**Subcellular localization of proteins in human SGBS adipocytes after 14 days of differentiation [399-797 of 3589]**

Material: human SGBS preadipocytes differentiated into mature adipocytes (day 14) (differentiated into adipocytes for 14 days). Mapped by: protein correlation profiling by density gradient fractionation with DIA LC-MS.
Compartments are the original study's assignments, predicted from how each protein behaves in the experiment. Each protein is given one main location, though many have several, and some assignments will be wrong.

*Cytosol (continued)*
- FKBP1A – Peptidyl-prolyl cis-trans isomerase FKBP1A
- FKBP4 – Peptidyl-prolyl cis-trans isomerase FKBP4
- FKBP5 – Peptidyl-prolyl cis-trans isomerase FKBP5
- FLNB – Filamin-B
- FLNC – Filamin-C
- FLYWCH2 – FLYWCH family member 2
- FN3K – Fructosamine-3-kinase
- FN3KRP – Ketosamine-3-kinase
- FNBP1L – Formin-binding protein 1-like
- FNTA – Protein farnesyltransferase/geranylgeranyltransferase type-1 subunit alpha
- FNTB – Protein farnesyltransferase subunit beta
- FRMD8 – FERM domain-containing protein 8
- FSCN1 – Fascin
- FTO – Alpha-ketoglutarate-dependent dioxygenase FTO
- FUBP1 – Far upstream element-binding protein 1 [annotated in UniProt as nucleus]
- G6PD – Glucose-6-phosphate 1-dehydrogenase
- GABPA – GA-binding protein alpha chain [annotated in UniProt as nucleus]
- GAK – Cyclin-G-associated kinase
- GALE – UDP-glucose 4-epimerase
- GALK2 – N-acetylgalactosamine kinase
- GALM – Galactose mutarotase
- GALT – Galactose-1-phosphate uridylyltransferase
- GAPDH – Glyceraldehyde-3-phosphate dehydrogenase
- GAPVD1 – GTPase-activating protein and VPS9 domain-containing protein 1 [annotated in UniProt as membrane and endosome]
- GART – Trifunctional purine biosynthetic protein adenosine-3
- GATD1 – Glutamine amidotransferase-like class 1 domain-containing protein 1 [annotated in UniProt as secreted and early endosome]
- GBE1 – 1,4-alpha-glucan-branching enzyme
- GBP1 – Guanylate-binding protein 1
- GBP2 – Guanylate-binding protein 2
- GCC1 – GRIP and coiled-coil domain-containing protein 1
- GCFC2 – Intron Large complex component GCFC2 [annotated in UniProt as nucleus and nucleoplasm]
- GDI1 – Rab GDP dissociation inhibitor alpha
- GDI2 – Rab GDP dissociation inhibitor beta
- GFPT2 – Glutamine--fructose-6-phosphate aminotransferase [isomerizing] 2
- GFUS – GDP-L-fucose synthase
- GGA1 – ADP-ribosylation factor-binding protein GGA1 [annotated in UniProt as Golgi and endosome membrane]
- GGA2 – ADP-ribosylation factor-binding protein GGA2 [annotated in UniProt as Golgi and endosome membrane]
- GGA3 – ADP-ribosylation factor-binding protein GGA3 [annotated in UniProt as Golgi and endosome membrane]
- GGCT – Gamma-glutamylcyclotransferase
- GGPS1 – Geranylgeranyl pyrophosphate synthase
- GINM1 – Glycoprotein integral membrane protein 1 [annotated in UniProt as membrane]
- GIPC1 – PDZ domain-containing protein GIPC1
- GLO1 – Lactoylglutathione lyase
- GLOD4 – Glyoxalase domain-containing protein 4 [annotated in UniProt as mitochondrion]
- GLRX – Glutaredoxin-1
- GLRX3 – Glutaredoxin-3
- GMDS – GDP-mannose 4,6 dehydratase
- GMFB – Glia maturation factor beta
- GMPPA – Mannose-1-phosphate guanylyltransferase regulatory subunit alpha
- GNB1L – Guanine nucleotide-binding protein subunit beta-like protein 1
- GNL2 – Nucleolar GTP-binding protein 2 [annotated in UniProt as nucleus and nucleolus]
- GNPDA2 – Glucosamine-6-phosphate deaminase 2
- GOPC – Golgi-associated PDZ and coiled-coil motif-containing protein
- GOSR2 – Golgi SNAP receptor complex member 2
- GOT1 – Aspartate aminotransferase, cytoplasmic
- GPATCH11 – G patch domain-containing protein 11
- GPD1 – Glycerol-3-phosphate dehydrogenase [NAD(+)], cytoplasmic
- GPD1L – Glycerol-3-phosphate dehydrogenase 1-like protein
- GPHN – Gephyrin
- GPI – Glucose-6-phosphate isomerase
- GPSM1 – G-protein-signaling modulator 1
- GRB2 – Growth factor receptor-bound protein 2
- GRHPR – Glyoxylate reductase/hydroxypyruvate reductase
- GSDME – Gasdermin-E
- GSK3B – Glycogen synthase kinase-3 beta
- GSKIP – GSK3B-interacting protein
- GSN – Gelsolin
- GSPT1 – Eukaryotic peptide chain release factor GTP-binding subunit ERF3A
- GSR – Glutathione reductase, mitochondrial
- GSTA4 – Glutathione S-transferase A4
- GSTM1 – Glutathione S-transferase Mu 1
- GSTM2 – Glutathione S-transferase Mu 2
- GSTM3 – Glutathione S-transferase Mu 3
- GSTO1 – Glutathione S-transferase omega-1
- GSTP1 – Glutathione S-transferase P
- GSTT1 – Glutathione S-transferase theta-1
- GTF2A2 – Transcription initiation factor IIA subunit 2 [annotated in UniProt as nucleus]
- GTF2B – Transcription initiation factor IIB [annotated in UniProt as nucleus and chromosome]
- GTF2E1 – General transcription factor IIE subunit 1 [annotated in UniProt as nucleus]
- GTF2E2 – Transcription initiation factor IIE subunit beta [annotated in UniProt as nucleus]
- GTF2F1 – General transcription factor IIF subunit 1 [annotated in UniProt as nucleus]
- GTPBP1 – GTP-binding protein 1
- HAGH – Hydroxyacylglutathione hydrolase, mitochondrial
- HAPLN1 – Hyaluronan and proteoglycan link protein 1 [annotated in UniProt as secreted and extracellular space]
- HARS1 – Histidine--tRNA ligase, cytoplasmic
- HAT1 – Histone acetyltransferase type B catalytic subunit
- HDAC6 – Protein deacetylase HDAC6
- HDDC2 – 5'-deoxynucleotidase HDDC2
- HDDC3 – Guanosine-3',5'-bis(diphosphate) 3'-pyrophosphohydrolase MESH1
- HDGF – Hepatoma-derived growth factor
- HDHD2 – Haloacid dehalogenase-like hydrolase domain-containing protein 2
- HEATR6 – HEAT repeat-containing protein 6
- HEBP1 – Heme-binding protein 1
- HERC3 – Probable E3 ubiquitin-protein ligase HERC3
- HERC4 – Probable E3 ubiquitin-protein ligase HERC4
- HEXIM1 – Protein HEXIM1
- HGH1 – Protein HGH1 homolog
- HIKESHI – Protein Hikeshi
- HINT1 – Adenosine 5'-monophosphoramidase HINT1
- HIVEP2 – Transcription factor HIVEP2 [annotated in UniProt as nucleus]
- HMBS – Porphobilinogen deaminase
- HMGB1 – High mobility group protein B1
- HMGB2 – High mobility group protein B2
- HMGB3 – High mobility group protein B3
- HMGCS1 – Hydroxymethylglutaryl-CoA synthase, cytoplasmic
- HNMT – Histamine N-methyltransferase
- HNRNPF – Heterogeneous nuclear ribonucleoprotein F [annotated in UniProt as nucleus and nucleoplasm]
- HNRNPH1 – Heterogeneous nuclear ribonucleoprotein H [annotated in UniProt as nucleus and nucleoplasm]
- HNRNPH2 – Heterogeneous nuclear ribonucleoprotein H2 [annotated in UniProt as nucleus and nucleoplasm]
- HNRNPK – Heterogeneous nuclear ribonucleoprotein K
- HPF1 – Histone PARylation factor 1 [annotated in UniProt as chromosome and nucleus]
- HPRT1 – Hypoxanthine-guanine phosphoribosyltransferase
- HPS6 – BLOC-2 complex member HPS6
- HS1BP3 – HCLS1-binding protein 3
- HSBP1 – Heat shock factor-binding protein 1 [annotated in UniProt as nucleus]
- HSP90AA1 – Heat shock protein HSP 90-alpha
- HSP90AB1 – Heat shock protein HSP 90-beta
- HSPA12A – Heat shock 70 kDa protein 12A
- HSPA1B – Heat shock protein family A (Hsp70) member 1B
- HSPA2 – Heat shock-related 70 kDa protein 2
- HSPA4 – Heat shock 70 kDa protein 4
- HSPA4L – Heat shock 70 kDa protein 4L
- HSPA8 – Heat shock cognate 71 kDa protein
- HSPB1 – Heat shock protein beta-1
- HSPB2 – Heat shock protein beta-2
- HSPB3 – Heat shock protein beta-3
- HSPB6 – Heat shock protein beta-6
- HSPB8 – Heat shock protein beta-8
- HSPBP1 – Hsp70-binding protein 1
- HYI – Putative hydroxypyruvate isomerase
- HYPK – Huntingtin-interacting protein K
- IAH1 – Isoamyl acetate-hydrolyzing esterase 1 homolog
- IDE – Insulin-degrading enzyme
- IDH1 – Isocitrate dehydrogenase [NADP] cytoplasmic
- IDI1 – Isopentenyl-diphosphate Delta-isomerase 1 [annotated in UniProt as peroxisome]
- IFIT5 – Interferon-induced protein with tetratricopeptide repeats 5 [annotated in UniProt as cell projection and ruffle membrane]
- IFT27 – Intraflagellar transport protein 27 homolog
- IGBP1 – Immunoglobulin-binding protein 1
- IGHMBP2 – DNA-binding protein SMUBP-2
- IKBKB – Inhibitor of nuclear factor kappa-B kinase subunit beta
- ILK – Scaffold protein ILK
- ILKAP – Integrin-linked kinase-associated serine/threonine phosphatase 2C
- IMPA1 – Inositol monophosphatase 1
- IMPACT – Protein IMPACT
- INPP4A – Inositol polyphosphate-4-phosphatase type I A
- INPPL1 – Phosphatidylinositol 3,4,5-trisphosphate 5-phosphatase 2
- IPO11 – Importin-11
- IPO13 – Importin-13
- IPO4 – Importin-4
- IRAK1 – Interleukin-1 receptor-associated kinase 1
- IREB2 – Iron-responsive element-binding protein 2
- IRGQ – Immunity-related GTPase family Q protein
- IRS1 – Insulin receptor substrate 1
- ISLR – Immunoglobulin superfamily containing leucine-rich repeat protein [annotated in UniProt as secreted]
- ISOC1 – Isochorismatase domain-containing protein 1
- IST1 – IST1 homolog
- ITFG2 – KICSTOR complex protein ITFG2 [annotated in UniProt as lysosome]
- ITGB1BP1 – Integrin beta-1-binding protein 1
- ITPA – Inosine triphosphate pyrophosphatase
- ITPK1 – Inositol-tetrakisphosphate 1-kinase
- ITPKC – Inositol-trisphosphate 3-kinase C
- ITPRIPL2 – Inositol 1,4,5-trisphosphate receptor-interacting protein-like 2 [annotated in UniProt as membrane]
- ITSN1 – Intersectin-1
- JCAD – Junctional cadherin 5-associated protein [annotated in UniProt as cell junction and adherens junction]
- JPT1 – Jupiter microtubule associated homolog 1
- JPT2 – Jupiter microtubule associated homolog 2
- KAT8 – Histone acetyltransferase KAT8 [annotated in UniProt as nucleus and chromosome]
- KCTD12 – BTB/POZ domain-containing protein KCTD12 [annotated in UniProt as presynaptic cell membrane and postsynaptic cell membrane]
- KCTD9 – BTB/POZ domain-containing protein KCTD9
- KIAA1191 – Putative monooxygenase p33MONOX
- KIF21A – Kinesin-like protein KIF21A
- KIF3B – Kinesin-like protein KIF3B
- KIF5B – Kinesin-1 heavy chain
- KIF7 – Kinesin-like protein KIF7
- KIFBP – KIF-binding protein
- KLC2 – Kinesin light chain 2
- KLC4 – Kinesin light chain 4
- KLHL22 – Kelch-like protein 22
- KPNA1 – Importin subunit alpha-5
- KPNA2 – Importin subunit alpha-1
- KPNA3 – Importin subunit alpha-4
- KPNA4 – Importin subunit alpha-3
- KPNA6 – Importin subunit alpha-7
- KPNB1 – Importin subunit beta-1
- KTI12 – Protein KTI12 homolog
- KYAT1 – Kynurenine--oxoglutarate transaminase 1
- L3HYPDH – Trans-3-hydroxy-L-proline dehydratase
- LANCL1 – Glutathione S-transferase LANCL1
- LARP6 – La-related protein 6
- LASP1 – LIM and SH3 domain protein 1
- LCMT1 – Leucine carboxyl methyltransferase 1
- LDHA – L-lactate dehydrogenase A chain
- LDHB – L-lactate dehydrogenase
- LGALS1 – Galectin-1
- LGALS3 – Galectin-3
- LIMS1 – LIM and senescent cell antigen-like-containing domain protein 1 [annotated in UniProt as cell junction and focal adhesion]
- LIPE – Hormone-sensitive lipase
- LPIN1 – Phosphatidate phosphatase LPIN1
- LPIN3 – Phosphatidate phosphatase LPIN3 [annotated in UniProt as nucleus]
- LPP – Lipoma-preferred partner
- LRRC14 – Leucine-rich repeat-containing protein 14
- LRRC20 – Leucine-rich repeat-containing protein 20
- LRRC40 – Leucine-rich repeat-containing protein 40
- LSM1 – U6 snRNA-associated Sm-like protein LSm1
- LSM3 – U6 snRNA-associated Sm-like protein LSm3 [annotated in UniProt as nucleus]
- LSM6 – U6 snRNA-associated Sm-like protein LSm6
- LSM7 – U6 snRNA-associated Sm-like protein LSm7 [annotated in UniProt as nucleus]
- LSM8 – U6 snRNA-associated Sm-like protein LSm8 [annotated in UniProt as nucleus]
- LTA4H – Leukotriene A-4 hydrolase
- LTBP1 – Latent-transforming growth factor beta-binding protein 1 [annotated in UniProt as secreted and extracellular space]
- LUC7L – Putative RNA-binding protein Luc7-like 1
- LXN – Latexin
- LYPLA1 – Acyl-protein thioesterase 1
- LYPLA2 – Acyl-protein thioesterase 2
- LZIC – Protein LZIC
- LZTFL1 – Leucine zipper transcription factor-like protein 1
- MAGED2 – Melanoma-associated antigen D2
- MAGI1 – Membrane-associated guanylate kinase, WW and PDZ domain-containing protein 1 [annotated in UniProt as cell junction and tight junction]
- MAP2K1 – Dual specificity mitogen-activated protein kinase kinase 1
- MAP2K2 – Dual specificity mitogen-activated protein kinase kinase 2
- MAP2K3 – Dual specificity mitogen-activated protein kinase kinase 3
- MAP2K4 – Dual specificity mitogen-activated protein kinase kinase 4
- MAP3K7 – Mitogen-activated protein kinase kinase kinase 7
- MAPK1 – Mitogen-activated protein kinase 1
- MAPK14 – Mitogen-activated protein kinase 14
- MAPK3 – Mitogen-activated protein kinase 3
- MAPK7 – Mitogen-activated protein kinase 7
- MAPK9 – Mitogen-activated protein kinase 9
- MAPKAP1 – Target of rapamycin complex 2 subunit MAPKAP1
- MAPKAPK2 – MAP kinase-activated protein kinase 2
- MAPKAPK3 – MAP kinase-activated protein kinase 3
- MAPRE1 – Microtubule-associated protein RP/EB family member 1
- MAPRE2 – Microtubule-associated protein RP/EB family member 2
- MAPRE3 – Microtubule-associated protein RP/EB family member 3
- MAT2A – S-adenosylmethionine synthase isoform type-2
- MAT2B – Methionine adenosyltransferase 2 subunit beta
- MAX – Protein max [annotated in UniProt as nucleus and cell projection]
- MB21D2 – Nucleotidyltransferase MB21D2
- MCTS1 – Malignant T-cell-amplified sequence 1
- MDH1 – Malate dehydrogenase
- ME1 – NADP-dependent malic enzyme
- ME3 – NADP-dependent malic enzyme, mitochondrial [annotated in UniProt as mitochondrion]
- MEAK7 – MTOR-associated protein MEAK7
- METAP2 – Methionine aminopeptidase 2
- METTL1 – tRNA (guanine-N(7)-)-methyltransferase [annotated in UniProt as nucleus]
- METTL13 – eEF1A lysine and N-terminal methyltransferase
- METTL26 – Methyltransferase-like 26
- MGLL – Monoglyceride lipase
- MGMT – Methylated-DNA--protein-cysteine methyltransferase [annotated in UniProt as nucleus]
- MICALL1 – MICAL-like protein 1
- MID1IP1 – Mid1-interacting protein 1
- MIEN1 – Migration and invasion enhancer 1
- MIF – Macrophage migration inhibitory factor
- MKRN2 – E3 ubiquitin-protein ligase makorin-2
- MNAT1 – CDK-activating kinase assembly factor MAT1 [annotated in UniProt as nucleus]
- MOB1B – MOB kinase activator 1B
- MOCS2 – Molybdopterin synthase catalytic subunit
- MOCS3 – Adenylyltransferase and sulfurtransferase MOCS3
- MPDZ – Multiple PDZ domain protein [annotated in UniProt as cell membrane and apical cell membrane]
- MPI – Mannose-6-phosphate isomerase
- MSN – Moesin
- MTAP – S-methyl-5'-thioadenosine phosphorylase
- MTMR12 – Myotubularin-related protein 12
- MTMR14 – Phosphatidylinositol-3,5-bisphosphate 3-phosphatase MTMR14
- MTPN – Myotrophin
- MTR – Methionine synthase
- MVD – Diphosphomevalonate decarboxylase
- MVK – Mevalonate kinase
- MYG1 – MYG1 exonuclease [annotated in UniProt as nucleus and nucleoplasm]
- MYL1 – Myosin light chain 1/3, skeletal muscle isoform
- MYL9 – Myosin regulatory light polypeptide 9
- MYO18A – Myosin XVIIIA
- N4BP1 – NEDD4-binding protein 1
- NACC1 – Nucleus accumbens-associated protein 1
- NAGK – N-acetyl-D-glucosamine kinase
- NAMPT – Nicotinamide phosphoribosyltransferase
- NANP – N-acylneuraminate-9-phosphatase
- NANS – N-acetylneuraminate-9-phosphate synthase
- NAPRT – Nicotinate phosphoribosyltransferase
- NARS1 – Asparagine--tRNA ligase, cytoplasmic
- NASP – Nuclear autoantigenic sperm protein
- NAT9 – Alpha/beta-tubulin-N-acetyltransferase 9
- NAXD – ATP-dependent (S)-NAD(P)H-hydrate dehydratase [annotated in UniProt as mitochondrion]
- NAXE – NAD(P)H-hydrate epimerase [annotated in UniProt as mitochondrion and secreted]
- NBEAL1 – Neurobeachin-like protein 1
- NCK1 – SH2/SH3 adapter protein NCK1
- NCK2 – Cytoplasmic protein NCK2
- NCKIPSD – NCK-interacting protein with SH3 domain [annotated in UniProt as nucleus]
- NDC1 – Nucleoporin NDC1 [annotated in UniProt as nucleus and nuclear pore complex]
- NDRG1 – Protein NDRG1
- NDRG3 – NDRG family member 3
- NDUFC2 – NADH dehydrogenase [ubiquinone] 1 subunit C2 [annotated in UniProt as mitochondrion]
- NECAP2 – Adaptin ear-binding coat-associated protein 2
- NEDD4 – E3 ubiquitin-protein ligase NEDD4
- NEK1 – Serine/threonine-protein kinase Nek1
- NEK7 – Serine/threonine-protein kinase Nek7
- NEK9 – Serine/threonine-protein kinase Nek9
- NEURL4 – Neuralized-like protein 4
- NFKB1 – Nuclear factor NF-kappa-B p105 subunit
- NFKB2 – Nuclear factor NF-kappa-B p100 subunit
- NFKBIE – NF-kappa-B inhibitor epsilon
- NHERF1 – Na(+)/H(+) exchange regulatory cofactor NHE-RF1
- NHLRC2 – NHL repeat-containing protein 2
- NIBAN1 – Protein Niban 1
- NIBAN2 – Protein Niban 2
- NIF3L1 – NIF3-like protein 1
- NIT1 – Deaminated glutathione amidase
- NIT2 – Omega-amidase NIT2
- NME1 – Nucleoside diphosphate kinase A
- NME2 – Nucleoside diphosphate kinase B
- NMI – N-myc-interactor
- NMNAT1 – Nicotinamide/nicotinic acid mononucleotide adenylyltransferase 1 [annotated in UniProt as nucleus]
- NMRAL1 – NmrA-like family domain-containing protein 1
- NNMT – Nicotinamide N-methyltransferase
- NOSIP – Nitric oxide synthase-interacting protein
- NPEPL1 – Probable aminopeptidase NPEPL1
- NPEPPS – Puromycin-sensitive aminopeptidase
- NPLOC4 – Nuclear protein localization protein 4 homolog
- NQO1 – NAD(P)H dehydrogenase [quinone] 1
- NQO2 – Ribosyldihydronicotinamide dehydrogenase [quinone]
- NR3C1 – Glucocorticoid receptor
- NRBF2 – Nuclear receptor-binding factor 2
- NRBP1 – Nuclear receptor-binding protein
- NRBP2 – Nuclear receptor-binding protein 2
- NRDC – Nardilysin [annotated in UniProt as mitochondrion and cell projection]
- NSRP1 – Nuclear speckle splicing regulatory protein 1 [annotated in UniProt as nucleus]
- NT5C – 5'(3')-deoxyribonucleotidase, cytosolic type
- NT5C2 – Cytosolic purine 5'-nucleotidase
- NT5C3B – 7-methylguanosine phosphate-specific 5'-nucleotidase
- NT5DC1 – 5'-nucleotidase domain-containing protein 1
- NTAQ1 – Protein N-terminal glutamine amidohydrolase
- NTMT1 – N-terminal Xaa-Pro-Lys N-methyltransferase 1 [annotated in UniProt as nucleus]
- NUBP1 – Cytosolic Fe-S cluster assembly factor NUBP1
- NUDCD1 – NudC domain-containing protein 1
- NUDCD2 – NudC domain-containing protein 2
- NUDCD3 – NudC domain-containing protein 3
- NUDT15 – Nucleotide triphosphate diphosphatase NUDT15
- NUDT16 – U8 snoRNA-decapping enzyme
- NUDT2 – Bis(5'-nucleosyl)-tetraphosphatase [asymmetrical]
- NUDT3 – Diphosphoinositol polyphosphate phosphohydrolase 1
- NUDT4 – Diphosphoinositol polyphosphate phosphohydrolase 2
- NUDT4B – Diphosphoinositol polyphosphate phosphohydrolase NUDT4B
- NUDT9 – ADP-ribose pyrophosphatase, mitochondrial [annotated in UniProt as mitochondrion]
- NUP43 – Nucleoporin Nup43 [annotated in UniProt as chromosome and centromere]
- NUP88 – Nuclear pore complex protein Nup88 [annotated in UniProt as nucleus and nuclear pore complex]
- NUTF2 – Nuclear transport factor 2
- OFD1 – Centriole and centriolar satellite protein OFD1
- OGA – Protein O-GlcNAcase
- OGFOD1 – Prolyl 3-hydroxylase OGFOD1
- OGT – UDP-N-acetylglucosamine--peptide N-acetylglucosaminyltransferase 110 kDa subunit
- OLA1 – Obg-like ATPase 1
- OPLAH – 5-oxoprolinase
- OPTN – Optineurin
- OR1M1 – Olfactory receptor 1M1 [annotated in UniProt as cell membrane]
- OSBP – Oxysterol-binding protein 1
- OSBPL10 – Oxysterol-binding protein-related protein 10
- OSBPL11 – Oxysterol-binding protein-related protein 11 [annotated in UniProt as late endosome membrane and Golgi]
- OSBPL1A – Oxysterol-binding protein-related protein 1 [annotated in UniProt as late endosome]
- OSGEP – tRNA N6-adenosine threonylcarbamoyltransferase
- OSTF1 – Osteoclast-stimulating factor 1
- OTUB1 – Ubiquitin thioesterase OTUB1
- OTULIN – Ubiquitin thioesterase otulin
- OVCA2 – Esterase OVCA2
- OXSR1 – Serine/threonine-protein kinase OSR1
- PABIR1 – PPP2R1A-PPP2R2A-interacting phosphatase regulator 1
- PACS2 – Phosphofurin acidic cluster sorting protein 2 [annotated in UniProt as endoplasmic reticulum and mitochondrion]
- PACSIN2 – Protein kinase C and casein kinase substrate in neurons protein 2
- PAFAH1B2 – Platelet-activating factor acetylhydrolase IB subunit alpha2
- PAIP1 – Polyadenylate-binding protein-interacting protein 1
- PAK2 – Serine/threonine-protein kinase PAK 2
- PAK4 – Serine/threonine-protein kinase PAK 4
- PALLD – Palladin
- PALM2AKAP2 – PALM2-AKAP2 fusion protein [annotated in UniProt as apical cell membrane]
- PALMD – Palmdelphin
- PALS1 – Protein PALS1 [annotated in UniProt as Golgi and cell membrane]
- PALS2 – Protein PALS2 [annotated in UniProt as membrane]
- PANK4 – 4'-phosphopantetheine phosphatase
- PAPOLA – Poly(A) polymerase alpha
- PAPSS1 – Bifunctional 3'-phosphoadenosine 5'-phosphosulfate synthase 1
- PAPSS2 – Bifunctional 3'-phosphoadenosine 5'-phosphosulfate synthase 2
- PARG – Poly(ADP-ribose) glycohydrolase
- PARK7 – Parkinson disease protein 7
- PARP10 – Protein mono-ADP-ribosyltransferase PARP10
- PARVA – Alpha-parvin
- PAWR – PRKC apoptosis WT1 regulator protein
- PAXX – Protein PAXX
- PBDC1 – Protein PBDC1
- PBLD – Phenazine biosynthesis-like domain-containing protein
- PCBD1 – Pterin-4-alpha-carbinolamine dehydratase
- PCBD2 – Pterin-4-alpha-carbinolamine dehydratase 2
- PCBP1 – Poly(rC)-binding protein 1
- PCNA – Proliferating cell nuclear antigen [annotated in UniProt as nucleus]
- PCNP – PEST proteolytic signal-containing nuclear protein [annotated in UniProt as nucleus]
- PCYT1A – Choline-phosphate cytidylyltransferase A
- PDCD10 – Programmed cell death protein 10
- PDCD5 – Programmed cell death protein 5
- PDCD6 – Programmed cell death protein 6
- PDCD6IP – Programmed cell death 6-interacting protein
- PDE6D – Retinal rod rhodopsin-sensitive cGMP 3',5'-cyclic phosphodiesterase subunit delta